Title: 5573418 (RNA helicase), Aedes aegypti

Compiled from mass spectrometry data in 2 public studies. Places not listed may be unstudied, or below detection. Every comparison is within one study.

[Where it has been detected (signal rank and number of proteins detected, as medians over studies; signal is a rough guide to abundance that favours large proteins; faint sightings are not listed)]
testis (Aedes aegypti with Wolbachia pipientis) | no. 370 of 2400 (1 study)
Aag-2 cells | no. 400 of 1400 (1 study)
Aag-2 cells (Aedes aegypti with Chikungunya virus) | no. 510 of 1300 (1 study)

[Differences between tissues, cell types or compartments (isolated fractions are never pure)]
early embryo vs testis [Aedes aegypti]: 4.4x lower (n=3)